## NIP7 – 60S ribosome subunit biogenesis protein NIP7 homolog, Homo sapiens (entries 1 to 231 of 695)

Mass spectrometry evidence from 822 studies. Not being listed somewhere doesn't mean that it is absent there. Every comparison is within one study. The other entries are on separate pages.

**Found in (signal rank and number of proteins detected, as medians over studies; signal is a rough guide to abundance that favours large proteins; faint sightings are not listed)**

KYSE-270 cells  no. 470 of 8300 (1 study)
CD34+ bone marrow cells  no. 420 of 4100 (1 study)
SK-MEL-147 cells  no. 710 of 8000 (1 study)
OV231 cells  no. 740 of 7200 (1 study)
HEK293T cells (Homo sapiens with Severe acute respiratory syndrome coronavirus 2)  no. 630 of 5200 (1 study)
BLM cells  no. 810 of 7700 (1 study)
SCaBER cells  no. 750 of 5400 (1 study)
1411H cells  no. 490 of 2100 (1 study)
SU.86.86 cells  no. 1000 of 7900 (1 study)
HSC-6 cells  no. 660 of 3200 (1 study)
LS1034 cells  no. 1000 of 7900 (1 study)
SK-N-BE(2)-C cells  no. 810 of 4700 (1 study)
A431 cells  no. 1100 of 8000 (2 studies, 1000 to 1100)
JHOC-5 cells  no. 990 of 6900 (2 studies, 950 to 1000)
imBMEP-A cells  no. 760 of 3500 (1 study)
NCI-H23 cells  no. 950 of 5400 (2 studies, 570 to 1300)
NLF cells  no. 780 of 3600 (1 study)
SW620 cells  no. 1100 of 6500 (5 studies, 670 to 1700)
pluripotent stem cells  no. 990 of 5600 (1 study)
293T cells (Homo sapiens with Severe acute respiratory syndrome coronavirus 2)  no. 1100 of 7600 (1 study)
MIA PaCa-2 cells  no. 1000 of 5600 (10 studies, middle half 780 to 1900)
OV81.2 cells  no. 1100 of 7200 (1 study)
1321N1 cells  no. 1400 of 11000 (1 study)
MUTZ-3 cells  no. 880 of 4200 (1 study)
LPS141 cells  no. 1100 of 6600 (1 study)
LS180 cells  no. 1500 of 11000 (1 study)
IMR-90 cells  no. 1200 of 7500 (1 study)
Ewing sarcoma cells  no. 1200 of 7300 (1 study)
HMy2.C1R cells  no. 1300 of 7700 (1 study)
OVCAR-3 cells  no. 1300 of 8700 (2 studies, 1000 to 1700)
osteosarcoma cells  no. 1300 of 7100 (1 study)
cultured cancer cells  no. 1400 of 8300 (1 study)
NBL-S cells  no. 950 of 3900 (1 study)
UM-UC-3 cells  no. 1100 of 5200 (1 study)
2102Ep cells  no. 860 of 3200 (1 study)
trophectoderm-like cells  no. 1400 of 8600 (1 study)
GP2d cells  no. 1200 of 6200 (1 study)
KM12SM cells  no. 1300 of 6700 (1 study)
MelJuSo cells  no. 1100 of 5000 (2 studies, 970 to 1300)
PEO1 cells  no. 1300 of 6300 (1 study)
RCC4 cells  no. 1300 of 6300 (1 study)
ES-2 cells  no. 1100 of 4800 (1 study)
iPSC-derived neurons  no. 1500 of 8100 (3 studies, 1300 to 4700)
293T cells  no. 1200 of 5400 (2 studies, 1100 to 1300)
IMR-32 cells  no. 930 of 3200 (1 study)
C3A cells  no. 970 of 3400 (1 study)
PSN1 cells  no. 1600 of 8900 (1 study)
T-REx-293 cells  no. 1400 of 7100 (2 studies, 1200 to 1600)
limbal epithelial stem cells  no. 1100 of 4100 (1 study)
SEM cells  no. 1500 of 8100 (1 study)
SK-MEL-2 cells  no. 1400 of 6600 (1 study)
SCC-25 cells  no. 980 of 3300 (1 study)
IGROV1 cells  no. 1300 of 5200 (1 study)
Huh7 cells (Homo sapiens with Severe acute respiratory syndrome coronavirus 2)  no. 1400 of 5900 (2 studies, 1300 to 1400)
Huh7 cells  no. 1500 of 7200 (11 studies, middle half 1200 to 1900)
JeKo-1 cells  no. 1300 of 5500 (1 study)
A549 cells (Homo sapiens with Human adenovirus C serotype 5)  no. 1300 of 5600 (1 study)
MO3.13 cells  no. 890 of 2400 (2 studies, 690 to 1100)
Jurkat cells  no. 1400 of 6200 (17 studies, middle half 1300 to 1900)
BT-20 cells  no. 1600 of 8100 (1 study)
colon cancer cells  no. 1400 of 6100 (1 study)
SW1463 cells  no. 1700 of 8600 (1 study)
HEK293 Flp-In cells  no. 1700 of 8400 (1 study)
LUHMES cells  no. 1300 of 4700 (2 studies, 900 to 1700)
A549 cells (Homo sapiens with Influenza A virus)  no. 1600 of 7100 (4 studies, 1200 to 2400)
NCI-H2030 cells  no. 1400 of 5600 (2 studies, 1300 to 1500)
SK-HEP-1 cells  no. 1100 of 3600 (1 study)
Ramos cells  no. 1300 of 4500 (5 studies, 910 to 2900)
RD cells  no. 1700 of 7700 (2 studies, 1400 to 1900)
N/TERT-1 keratinocytes  no. 1600 of 6900 (1 study)
ACHN cells  no. 1100 of 3400 (1 study)
Flp-In 293 cells  no. 1700 of 7700 (1 study)
BxPC-3 cells  no. 1100 of 3400 (2 studies)
MFM223 and MDA-MB-231 cells  no. 1600 of 6900 (1 study)
Huh7 xenograft tumor (Homo sapiens with Mus musculus)  no. 1300 of 4400 (1 study)
diffuse intrinsic pontine glioma cells  no. 990 of 2600 (1 study)
HEK293 cells  no. 1500 of 6100 (43 studies, middle half 1200 to 2000)
AML blasts  no. 1500 of 5800 (2 studies, 520 to 2400)
EBC-1 cells  no. 1600 of 7100 (1 study)
SW480 cells  no. 1600 of 6900 (7 studies, 680 to 2600)
NIH:OVCAR-3 cells  no. 1400 of 4900 (1 study)
CD4+ CAR-T cells  no. 1400 of 5100 (1 study)
giant cell tumor of bone cells  no. 1700 of 7000 (1 study)
A375 cells  no. 1600 of 6000 (13 studies, middle half 1200 to 1900)
HepG2 cells  no. 1700 of 7000 (16 studies, middle half 1500 to 2100)
A549 cells (Homo sapiens with Influenza B virus)  no. 1500 of 5300 (1 study)
Caki-1 cells  no. 1200 of 3400 (1 study)
tumor pericytes  no. 1500 of 5600 (1 study)
H1792 cells  no. 1100 of 2900 (1 study)
pancreatic cancer cells  no. 1600 of 6300 (3 studies, 1100 to 2700)
acute myeloid leukemia cells  no. 1300 of 4300 (1 study)
A549-ACE2 cells (Homo sapiens with Severe acute respiratory syndrome-related coronavirus)  no. 1600 of 5700 (1 study)
NCI-H1975 cells  no. 1500 of 5500 (2 studies, 1100 to 1900)
LNCaP cells  no. 1600 of 6100 (6 studies, 940 to 2500)
KM12 cells  no. 1500 of 5500 (2 studies, 1400 to 1700)
Huh7 cells (Homo sapiens with MERS coronavirus)  no. 1700 of 6900 (1 study)
colorectal cancer organoids  no. 1700 of 6200 (3 studies, 1100 to 2200)
ACH-3P cells  no. 1100 of 2600 (1 study)
lymphoma cell lines  no. 2000 of 9100 (1 study)
iPSC-derived endothelial cells  no. 1700 of 6700 (1 study)
HL-60 cells  no. 1600 of 5500 (4 studies, 1400 to 3300)
HT-1080 cells  no. 1500 of 5000 (5 studies, 890 to 3600)
THP-1 macrophages (Homo sapiens with Vaccinia virus)  no. 1800 of 7200 (1 study)
HEK293T cells  no. 1600 of 5600 (40 studies, middle half 1200 to 2600)
induced pluripotent stem cells  no. 1800 of 7500 (16 studies, middle half 1300 to 2700)
CD4+ T cells  no. 1900 of 7700 (1 study)
Merkel cell carcinoma xenograft tumor (Homo sapiens with Mus musculus)  no. 2200 of 11000 (1 study)
DAOY cells  no. 1700 of 5900 (2 studies, 1100 to 2200)
CaOV3 cells  no. 1500 of 5000 (1 study)
KM12C cells  no. 1800 of 6800 (1 study)
A375R cells  no. 1600 of 5600 (1 study)
A2780 cells  no. 1900 of 7300 (3 studies, 1200 to 2000)
SNU-C5 cells (Homo sapiens with Escherichia coli)  no. 2100 of 9100 (1 study)
NCH82 cells  no. 1100 of 2600 (1 study)
143B cells  no. 1500 of 4500 (1 study)
SeAx cells  no. 1300 of 3500 (1 study)
CuFi-5 cells  no. 1300 of 3700 (1 study)
RKO cells  no. 1600 of 5600 (8 studies, middle half 1500 to 2100)
SiHa cells (Homo sapiens with Human papillomavirus type 16)  no. 1400 of 3900 (1 study)
H4 cells  no. 1600 of 5100 (1 study)
SD-1 cells  no. 1700 of 5700 (1 study)
Caco-2 cells  no. 1700 of 5700 (4 studies, 1100 to 2000)
SK-N-BE(2) cells (Homo sapiens with Human alphaherpesvirus 3)  no. 1700 of 5600 (1 study)
AC16 cells (Homo sapiens with Severe acute respiratory syndrome coronavirus 2)  no. 1500 of 4400 (1 study)
MOLM-13 cells  no. 1700 of 5800 (3 studies, 1300 to 2600)
H1299 cells  no. 1700 of 5900 (2 studies, 1500 to 1900)
A549 cells  no. 1800 of 6300 (25 studies, middle half 1200 to 2200)
LS174T cells  no. 1500 of 4700 (2 studies, 960 to 2100)
SNU-423 cells  no. 1800 of 6600 (1 study)
GAMG cells  no. 1900 of 7000 (2 studies, 1400 to 2300)
H460 cells  no. 1600 of 4800 (2 studies, 1300 to 1800)
Hep3B2.1-7 cells  no. 1800 of 6600 (1 study)
NCI-H1568 cells  no. 1900 of 7200 (1 study)
BE(2)-C cells  no. 1700 of 5400 (2 studies, 1600 to 1800)
A549 cells (Homo sapiens with Severe acute respiratory syndrome coronavirus 2)  no. 1500 of 4100 (4 studies, 980 to 3900)
prostate cancer cells  no. 2100 of 8400 (2 studies, 2000 to 2200)
H1688 cells  no. 1100 of 2200 (1 study)
ECRF24 cells  no. 1300 of 3300 (1 study)
SNU-C5 cells  no. 2100 of 8000 (1 study)
SK-MEL-28 cells  no. 2400 of 11000 (1 study)
HPNE cells  no. 1600 of 4900 (1 study)
HT-29 cells  no. 2000 of 7500 (5 studies, 1500 to 2400)
telencephalic organoids  no. 1800 of 5900 (1 study)
cervical squamous cell carcinoma cells  no. 1900 of 6300 (1 study)
OCI cells  no. 1300 of 2900 (1 study)
proximal tubular epithelial cells  no. 1900 of 6400 (1 study)
bone marrow mesenchymal stem cells  no. 2000 of 7100 (1 study)
LN-229 cells  no. 1300 of 2900 (1 study)
HEL92.1.7 cells  no. 1800 of 5800 (1 study)
NCI-H1650 cells  no. 1400 of 3300 (1 study)
Panc 10.05 cells  no. 1800 of 5500 (1 study)
EGI-1 cells  no. 1800 of 5800 (1 study)
HaCaT cells  no. 1500 of 3900 (5 studies, 400 to 2300)
MD55A3 cells  no. 2100 of 7700 (1 study)
U2OS cells  no. 1700 of 5000 (19 studies, middle half 1400 to 3300)
JSQ-3 cells  no. 1400 of 3300 (1 study)
OE33 cells  no. 1600 of 4600 (2 studies, 1200 to 2000)
HPDE cells  no. 1200 of 2500 (1 study)
SK-N-SH cells  no. 1400 of 3300 (1 study)
mesangial cells  no. 2000 of 6800 (1 study)
Caki-2 cells  no. 1400 of 3300 (1 study)
H1944 cells  no. 1300 of 2700 (1 study)
Huh1 cells  no. 1900 of 5900 (2 studies, 1200 to 2600)
embryonic stem cells  no. 2100 of 7200 (5 studies, 1000 to 2500)
HD-MB03 cells  no. 1600 of 4300 (2 studies, 1400 to 1800)
T cells  no. 1500 of 3900 (4 studies, 1300 to 3300)
ML-2 cells  no. 1900 of 5800 (1 study)
DLD-1 cells  no. 1500 of 3800 (9 studies, middle half 1500 to 1700)
OVSAHO cells  no. 1800 of 5000 (1 study)
T-ALL cells  no. 1700 of 4800 (2 studies, 1300 to 2100)
double-positive cells  no. 1900 of 5800 (1 study)
AML cells  no. 2000 of 6300 (2 studies, 1900 to 2100)
BT12 cells  no. 1200 of 2400 (1 study)
A673 cells  no. 1900 of 5900 (2 studies, 1600 to 2300)
SK-N-SH cells (Homo sapiens with West Nile virus)  no. 1400 of 3200 (1 study)
Mast97 cells  no. 2400 of 8700 (1 study)
MCF10A cells  no. 2100 of 6800 (6 studies, 860 to 2600)
SQ20B cells  no. 1400 of 3200 (1 study)
SH-SY5Y cells  no. 2200 of 7500 (13 studies, middle half 1900 to 2500)
VCaP cells  no. 2000 of 6300 (2 studies, 1800 to 2300)
KG-1 cells  no. 2000 of 6000 (1 study)
AMO-1 cells  no. 1800 of 5300 (1 study)
naive T cells  no. 1900 of 5400 (1 study)
HCT116 cells  no. 1900 of 5400 (31 studies, middle half 1500 to 2300)
OMM2.3 cells  no. 1500 of 3300 (1 study)
adipose-derived stem cells  no. 1400 of 3100 (1 study)
SK-N-SH cells (Homo sapiens with Japanese encephalitis virus)  no. 1500 of 3200 (1 study)
HAP1 cells  no. 2200 of 7000 (12 studies, middle half 1500 to 2400)
iPS cells  no. 1700 of 4300 (3 studies, 1300 to 2100)
microglia  no. 2200 of 7200 (1 study)
HBEC3-KT cells  no. 1800 of 4600 (1 study)
Panc-1 cells  no. 2100 of 6600 (5 studies, 1900 to 3600)
KCNR cells  no. 2400 of 8700 (1 study)
urothelial tumoroids  no. 1600 of 3800 (1 study)
T24 cells  no. 1700 of 4400 (4 studies, 1300 to 2700)
Huh7 cells (Homo sapiens with SARS coronavirus)  no. 2100 of 6500 (1 study)
iPSC-derived cardiac cells  no. 2200 of 6800 (1 study)
kidney tubular epithelial cells  no. 2500 of 9200 (1 study)
A549-ACE2 cells (Homo sapiens with Severe acute respiratory syndrome coronavirus 2)  no. 2000 of 5700 (3 studies, 1700 to 2800)
RH36 cells  no. 1700 of 4300 (1 study)
PC-3 cells  no. 2200 of 6600 (8 studies, middle half 2000 to 2300)
MCF-7 cells  no. 2000 of 5400 (24 studies, middle half 1800 to 2800)
K562 cells  no. 2100 of 6200 (20 studies, middle half 1700 to 2400)
iPSC-derived cardiomyocyte differentiation culture  no. 1800 of 4400 (1 study)
fibroblasts (Homo sapiens with Human betaherpesvirus 5)  no. 2200 of 6900 (1 study)
KM12L4a cells  no. 2000 of 5600 (1 study)
N/TERT keratinocytes  no. 1800 of 4700 (1 study)
gastric cancer cell lines  no. 2300 of 7500 (1 study)
urothelial tumor cells  no. 1600 of 3700 (1 study)
A431/CCKBR cells  no. 1600 of 3500 (1 study)
patient-derived glioblastoma cells  no. 1800 of 4100 (1 study)
neural progenitor cells  no. 2300 of 7300 (3 studies, 1300 to 3000)
D283 Med cells  no. 2700 of 9600 (1 study)
RS4;11 cells  no. 2100 of 5800 (1 study)
U-87 MG cells  no. 2500 of 7900 (2 studies, 2400 to 2500)
UT-7 cells  no. 2100 of 5900 (1 study)
RD cells (Homo sapiens with Enterovirus A71)  no. 1400 of 2600 (1 study)
Caco-2 cells (Homo sapiens with Severe acute respiratory syndrome coronavirus 2)  no. 2000 of 5100 (4 studies, 1200 to 3000)
TIG-3 cells  no. 2300 of 6700 (1 study)
A549-ACE2 cells  no. 2100 of 5700 (3 studies, 1700 to 2900)
PL-21 cells  no. 2100 of 5700 (1 study)
SK-MEL-239 cells  no. 1900 of 4700 (1 study)
LM3 cells  no. 2000 of 5300 (1 study)
cancer cell lines  no. 2300 of 6900 (2 studies, 1400 to 3200)
ME-1 cells  no. 2100 of 5800 (1 study)
lymphoblastoid cells  no. 1700 of 3600 (2 studies, 1600 to 1700)
CCRF-CEM cells  no. 1700 of 3600 (1 study)
PLB-985 cells  no. 2200 of 5900 (1 study)
luminal progenitor cells  no. 2100 of 5800 (1 study)
SUIT-2 cells  no. 1400 of 2500 (1 study)
HPAF-II cells  no. 2000 of 4900 (1 study)